# Chlamydomonas reinhardtii CHLRE_12g555951v5 (CMP/dCMP-type deaminase domain-containing protein)

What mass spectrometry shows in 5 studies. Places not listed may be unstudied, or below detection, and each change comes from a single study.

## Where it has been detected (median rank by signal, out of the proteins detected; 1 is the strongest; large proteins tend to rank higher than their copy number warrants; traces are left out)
• cultured cells: rank 2500 of 5300 (3 studies, 2100 to 3200)

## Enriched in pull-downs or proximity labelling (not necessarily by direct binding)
• anti-HA pull-downs from Chlamydomonas reinhardtii cells | HA-tagged uL5 pull-down (chloramphenicol) vs untagged control pull-down | quantified only in uL5 chloramphenicol (n=3)
• anti-HA pull-downs of plastid ribosomes (uL5c-HA) from Chlamydomonas reinhardtii CC-1690 cells vs anti-HA pull-downs from Chlamydomonas reinhardtii CC-1690 cells without HA-tagged protein | uL5c-HA pull-down vs untagged control, both at 25 °C | quantified only in L5-HA 25C (n=3)
• anti-HA pull-downs of plastid ribosomes (uL5c-HA) from Chlamydomonas reinhardtii CC-1690 cells vs anti-HA pull-downs from Chlamydomonas reinhardtii CC-1690 cells without HA-tagged protein | uL5c-HA pull-down vs untagged control, both after 15 min at 40 °C | quantified only in L5-HA 15 min heat (n=3)
• anti-HA pull-downs of plastid ribosomes (uL5c-HA) from Chlamydomonas reinhardtii CC-1690 cells vs anti-HA pull-downs from Chlamydomonas reinhardtii CC-1690 cells without HA-tagged protein | uL5c-HA pull-down vs untagged control, both after 180 min at 40 °C | quantified only in L5-HA 180 min heat (n=3)